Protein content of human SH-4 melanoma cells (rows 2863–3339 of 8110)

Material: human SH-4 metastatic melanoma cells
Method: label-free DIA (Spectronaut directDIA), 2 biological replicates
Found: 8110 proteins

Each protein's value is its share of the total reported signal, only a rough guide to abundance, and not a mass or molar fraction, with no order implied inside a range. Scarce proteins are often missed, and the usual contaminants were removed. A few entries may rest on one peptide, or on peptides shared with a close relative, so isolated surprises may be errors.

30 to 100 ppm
AACS [Q86V21]
AAR2 [Q9Y312]
AASDHPPT [Q9NRN7]
ABCC1 [P33527]
ABCC4 [O15439]
ABCD1 [P33897]
ACADS [P16219]
ACOT8 [O14734]
ACP2 [P11117]
ACSF3 [Q4G176]
ACTR10 [Q9NZ32]
ADAM9 [Q13443]
ADGRL3 [Q9HAR2]
ADPRS [Q9NX46]
AFG2A [Q8NB90]
AIDA [Q96BJ3]
AKAP1 [Q92667]
AKAP9 [Q99996]
AKT1S1 [Q96B36]
ALCAM [Q13740]
ALDH3A2 [P51648]
ALG1 [Q9BT22]
ANAPC1 [Q9H1A4]
ANK2 [Q01484]
ANO10 [Q9NW15]
AP2A2 [O94973]
APP [P05067]
APPL2 [Q8NEU8]
ARFGAP2 [Q8N6H7]
ARFGAP3 [Q9NP61]
ARHGEF6 [Q15052]
ARMC1 [Q9NVT9]
ARPC1A [Q92747]
ASAP1 [Q9ULH1]
ATL2 [Q8NHH9]
ATP6AP2 [O75787]
ATPAF2 [Q8N5M1]
ATXN2 [Q99700]
ATXN7L3B [Q96GX2]
B3GAT3 [O94766]
BABAM1 [Q9NWV8]
BABAM2 [Q9NXR7]
BAIAP2 [Q9UQB8]
BAIAP2L1 [Q9UHR4]
BCAP29 [Q9UHQ4]
BDH1 [Q02338]
BLTP2 [Q14667]
BOLA1 [Q9Y3E2]
BOLA3 [Q53S33]
BRCC3 [P46736]
BRD2 [P25440]
BTAF1 [O14981]
BUD23 [O43709]
C12orf57 [Q99622]
C1orf122 [Q6ZSJ8]
C2orf69 [Q8N8R5]
C8orf33 [Q9H7E9]
CA2 [P00918]
CAB39 [Q9Y376]
CAPG [P40121]
CARHSP1 [Q9Y2V2]
CARMIL2 [Q6F5E8]
CARS2 [Q9HA77]
CASP4 [P49662]
CASP8 [Q14790]
CCDC51 [Q96ER9]
CCDC86 [Q9H6F5]
CCNK [O75909]
CCS [O14618]
CD55 [P08174]
CDC23 [Q9UJX2]
CDH2 [P19022]
CDIPT [O14735]
CDK11B [P21127]
CDK7 [P50613]
CELF2 [O95319]
CEP170 [Q5SW79]
CERS2 [Q96G23]
CHAMP1 [Q96JM3]
CHCHD5 [Q9BSY4]
CHMP1A [Q9HD42]
CHMP2B [Q9UQN3]
CHMP7 [Q8WUX9]
CIAO2B [Q9Y3D0]
CLEC16A [Q2KHT3]
CNPY4 [Q8N129]
COG8 [Q96MW5]
COMMD9 [Q9P000]
COPRS [Q9NQ92]
COQ5 [Q5HYK3]
CPD [O75976]
CPS1 [P31327]
CREB1 [P16220]
CRELD2 [Q6UXH1]
CRIPT [Q9P021]
CRNKL1 [Q9BZJ0]
CTR9 [Q6PD62]
CTRB1/CTRB2 [P17538]
CTSH [P09668]
CTSK [P43235]
CWF19L1 [Q69YN2]
CYSTM1 [Q9H1C7]
DAB2 [P98082]
DBT [P11182]
DCTN5 [Q9BTE1]
DCTN6 [O00399]
DDX24 [Q9GZR7]
DDX50 [Q9BQ39]
DHPS [P49366]
DHRS11 [Q6UWP2]
DHX16 [O60231]
DHX29 [Q7Z478]
DHX57 [Q6P158]
DIS3 [Q9Y2L1]
DMAC1 [Q96GE9]
DNAJB2 [P25686]
DNAJB6 [O75190]
DOHH [Q9BU89]
DPF2 [Q92785]
DPM3 [Q9P2X0]
DTWD2 [Q8NBA8]
DUSP12 [Q9UNI6]
DYNLL2 [Q96FJ2]
ECSIT [Q9BQ95]
EDC3 [Q96F86]
EEA1 [Q15075]
EEF2K [O00418]
EHBP1 [Q8NDI1]
EHD3 [Q9NZN3]
ELP1 [O95163]
ELP3 [Q9H9T3]
EMC4 [Q5J8M3]
EPB41L1 [Q9H4G0]
EPHA2 [P29317]
EPS15 [P42566]
ERC1 [Q8IUD2]
ERCC4 [Q92889]
ERLEC1 [Q96DZ1]
EXOC1 [Q9NV70]
EXOC2 [Q96KP1]
EXOC7 [Q9UPT5]
EXOC8 [Q8IYI6]
EXOSC10 [Q01780]
EXOSC9 [Q06265]
FAM50A [Q14320]
FBXO22 [Q8NEZ5]
FCRLA [Q7L513]
FLYWCH2 [Q96CP2]
FTO [Q9C0B1]
G6PC3 [Q9BUM1]
GAK [O14976]
GALNT7 [Q86SF2]
GAPDHS [O14556]
GATAD2B [Q8WXI9]
GCLM [P48507]
GGA2 [Q9UJY4]
GINS1 [Q14691]
GINS3 [Q9BRX5]
GK [P32189]
GLTP [Q9NZD2]
GLYR1 [Q49A26]
GNAI1 [P63096]
GNG5 [P63218]
GNPTG [Q9UJJ9]
GOLIM4 [O00461]
GPATCH4 [Q5T3I0]
GPHN [Q9NQX3]
GPM6B [Q13491]
GPRC5B [Q9NZH0]
GSTZ1 [O43708]
GTF2A2 [P52657]
GTF2B [Q00403]
GTF3C2 [Q8WUA4]
GTPBP10 [A4D1E9]
GULP1 [Q9UBP9]
GYG2 [O15488]
HEATR6 [Q6AI08]
HEBP2 [Q9Y5Z4]
HERC4 [Q5GLZ8]
HIKESHI [Q53FT3]
HINT2 [Q9BX68]
HIP1R [O75146]
HIRIP3 [Q9BW71]
HK2 [P52789]
HLTF [Q14527]
HMG20A [Q9NP66]
HS2ST1 [Q7LGA3]
HSDL2 [Q6YN16]
HSPB8 [Q9UJY1]
HYPK [Q9NX55]
IAH1 [Q2TAA2]
IFI27L2 [Q9H2X8]
IFI35 [P80217]
IFT25 [Q9Y547]
IFT27 [Q9BW83]
INF2 [Q27J81]
IPO11 [Q9UI26]
IRF2BP2 [Q7Z5L9]
ISG15 [P05161]
ITGA11 [Q9UKX5]
JAGN1 [Q8N5M9]
KGD4 [P82909]
L2HGDH [Q9H9P8]
LAMTOR4 [Q0VGL1]
LCMT1 [Q9UIC8]
LIG1 [P18858]
LIMS1 [P48059]
LLPH [Q9BRT6]
LMAN2L [Q9H0V9]
LOXL3 [P58215]
LRATD2 [Q96KN1]
LSG1 [Q9H089]
LXN [Q9BS40]
LYRM4 [Q9HD34]
LYRM7 [Q5U5X0]
MAFF [Q9ULX9]
MAP1LC3B2/MAP1LC3B [A6NCE7]
MBD3 [O95983]
MBOAT7 [Q96N66]
MCFD2 [Q8NI22]
MCRIP1 [C9JLW8]
MECR [Q9BV79]
MET [P08581]
MGST2 [Q99735]
MLH1 [P40692]
MMP14 [P50281]
MMS19 [Q96T76]
MOCS2 [O96007]
MPG [P29372]
MRM1 [Q6IN84]
MRPL27 [Q9P0M9]
MRPL35 [Q9NZE8]
MRPL51 [Q4U2R6]
MRPS18C [Q9Y3D5]
MSRB2 [Q9Y3D2]
MT-CO1 [P00395]
MT-ND2 [P03891]
MT-ND5 [P03915]
MTERF3 [Q96E29]
MTIF2 [P46199]
MTX3 [Q5HYI7]
MXRA7 [P84157]
MYADM [Q96S97]
MYO10 [Q9HD67]
MYO18A [Q92614]
NAA11 [Q9BSU3]
NAA25 [Q14CX7]
NACC1 [Q96RE7]
NBN [O60934]
NCOA1 [Q15788]
NDUFAF1 [Q9Y375]
NECAP2 [Q9NVZ3]
NEK9 [Q8TD19]
NELFB [Q8WX92]
NFKB2 [Q00653]
NGDN [Q8NEJ9]
NLE1 [Q9NVX2]
NMD3 [Q96D46]
NME3 [Q13232]
NOP53 [Q9NZM5]
NQO2 [P16083]
NSUN5 [Q96P11]
NT5DC2 [Q9H857]
NUDT1 [P36639]
NUP188 [Q5SRE5]
NUP58 [Q9BVL2]
OAS3 [Q9Y6K5]
P3H1 [Q32P28]
PAF1 [Q8N7H5]
PAIP2 [Q9BPZ3]
PAM16 [Q9Y3D7]
PARP9 [Q8IXQ6]
PATL1 [Q86TB9]
PAXX [Q9BUH6]
PDCL3 [Q9H2J4]
PDE6C [P51160]
PDK3 [Q15120]
PET100 [P0DJ07]
PGM2L1 [Q6PCE3]
PHC3 [Q8NDX5]
PHF6 [Q8IWS0]
PIP4K2A [P48426]
PKN2 [Q16513]
PLOD2 [O00469]
PLS1 [Q14651]
PML [P29590]
PNKD [Q8N490]
PNKP [Q96T60]
PNO1 [Q9NRX1]
POFUT1 [Q9H488]
POGZ [Q7Z3K3]
POLD1 [P28340]
POLR1E [Q9GZS1]
POLR1F [Q3B726]
POLR1G [O15446]
POLR2A [P24928]
POLR2G [P62487]
POLR2L [P62875]
POLR2M [Q6EEV4]
POP1 [Q99575]
PPFIBP2 [Q8ND30]
PPOX [P50336]
PPP1R12A [O14974]
PPP1R2 [P41236]
PPP2R5A [Q15172]
PPP2R5E [Q16537]
PPP6C [O00743]
PPT1 [P50897]
PRKCD [Q05655]
PRKCI [P41743]
PRMT3 [O60678]
PROS1 [P07225]
PRPF38B [Q5VTL8]
PSMB8 [P28062]
PSMD10 [O75832]
PSME3IP1 [Q9GZU8]
PTCD1 [O75127]
PTDSS1 [P48651]
PTPN12 [Q05209]
PTRH2 [Q9Y3E5]
PUDP [Q08623]
PUM1 [Q14671]
PUM3 [Q15397]
PWP1 [Q13610]
PXN [P49023]
QKI [Q96PU8]
QRICH1 [Q2TAL8]
QTRT1 [Q9BXR0]
RAB5B [P61020]
RAB5C [P51148]
RAB8A [P61006]
RABAC1 [Q9UI14]
RABL3 [Q5HYI8]
RAE1 [P78406]
RANBP3 [Q9H6Z4]
RBBP5 [Q15291]
RBM12B [Q8IXT5]
RBM26 [Q5T8P6]
RBM27 [Q9P2N5]
RBM42 [Q9BTD8]
RGS10 [O43665]
RHOQ [P17081]
RHOT2 [Q8IXI1]
RIDA [P52758]
RIMOC1 [A6NDU8]
RIPK1 [Q13546]
RNASEH2A [O75792]
RNASEH2C [Q8TDP1]
RNF181 [Q9P0P0]
RNF2 [Q99496]
RNF214 [Q8ND24]
RNF31 [Q96EP0]
RNF40 [O75150]
RPAP3 [Q9H6T3]
RPP30 [P78346]
RRP8 [O43159]
RSRC2 [Q7L4I2]
RTF2 [Q9BY42]
SAAL1 [Q96ER3]
SCAF8 [Q9UPN6]
SCAMP1 [O15126]
SCAMP2 [O15127]
SCLY [Q96I15]
SCYL2 [Q6P3W7]
SEC16A [O15027]
SEH1L [Q96EE3]
SELENOH [Q8IZQ5]
SELENOI [Q9C0D9]
SEPTIN10 [Q9P0V9]
SEPTIN5 [Q99719]
SERPINB8 [P50452]
SERPINE2 [P07093]
SF3B5 [Q9BWJ5]
SFT2D2 [O95562]
SH3BP1 [Q9Y3L3]
SHPK [Q9UHJ6]
SIN3A [Q96ST3]
SLC23A2 [Q9UGH3]
SLC25A10 [Q9UBX3]
SLC25A40 [Q8TBP6]
SLC2A1 [P11166]
SLC30A1 [Q9Y6M5]
SLC39A10 [Q9ULF5]
SLIT1 [O75093]
SMAD5 [Q99717]
SMAP2 [Q8WU79]
SMCHD1 [A6NHR9]
SMYD5 [Q6GMV2]
SNX30 [Q5VWJ9]
SOD2 [P04179]
SPN [P16150]
SPNS1 [Q9H2V7]
SPTLC1 [O15269]
SREK1 [Q8WXA9]
SRXN1 [Q9BYN0]
SSH1 [Q8WYL5]
STAMBP [O95630]
STAU2 [Q9NUL3]
STK39 [Q9UEW8]
STRN3 [Q13033]
STRN4 [Q9NRL3]
STX6 [O43752]
SUPT4H1 [P63272]
SV2A [Q7L0J3]
SYNGR1 [O43759]
TAGLN3 [Q9UI15]
TAP2 [Q03519]
TBC1D9B [Q66K14]
TEX10 [Q9NXF1]
THBS1 [P07996]
THOC1 [Q96FV9]
THOC6 [Q86W42]
THUMPD1 [Q9NXG2]
THUMPD3 [Q9BV44]
THYN1 [Q9P016]
TIMM21 [Q9BVV7]
TMBIM1 [Q969X1]
TMED1 [Q13445]
TMEM106B [Q9NUM4]
TMEM160 [Q9NX00]
TMEM30A [Q9NV96]
TMEM43 [Q9BTV4]
TMEM87A [Q8NBN3]
TNKS1BP1 [Q9C0C2]
TOX4 [O94842]
TP53RK [Q96S44]
TPM1 [P09493]
TPRKB [Q9Y3C4]
TRAPPC2L [Q9UL33]
TRIM33 [Q9UPN9]
TRIOBP [Q9H2D6]
TRMT1L [Q7Z2T5]
TRMT6 [Q9UJA5]
TSEN15 [Q8WW01]
TTC12 [Q9H892]
TXNDC9 [O14530]
TYR [P14679]
TYRP1 [P17643]
UBE2C [O00762]
UBE2D1/UBE2D4 [P51668]
UBE2R2 [Q712K3]
UBE2S [Q16763]
UBL7 [Q96S82]
UBQLN2 [Q9UHD9]
UBQLN4 [Q9NRR5]
UBR5 [O95071]
UBR7 [Q8N806]
UBXN6 [Q9BZV1]
UQCC2 [Q9BRT2]
USP44 [Q9H0E7]
UTP6 [Q9NYH9]
VAC14 [Q08AM6]
VPS11 [Q9H270]
VPS25 [Q9BRG1]
VPS26B [Q4G0F5]
VPS33B [Q9H267]
VPS45 [Q9NRW7]
VPS50 [Q96JG6]
VTI1B [Q9UEU0]
WASH3P/WASH2P [C4AMC7]
WASHC2C [Q9Y4E1]
WASHC3 [Q9Y3C0]
WASHC5 [Q12768]
WDHD1 [O75717]
WIPI1 [Q5MNZ9]
WNK1 [Q9H4A3]
WWTR1 [Q9GZV5]
XRCC4 [Q13426]
XRN1 [Q8IZH2]
YIPF3 [Q9GZM5]
YTHDC2 [Q9H6S0]
YTHDF1 [Q9BYJ9]
YY1 [P25490]
ZC3H11A [O75152]
ZFPL1 [O95159]
ZNF428 [Q96B54]
ZNF622 [Q969S3]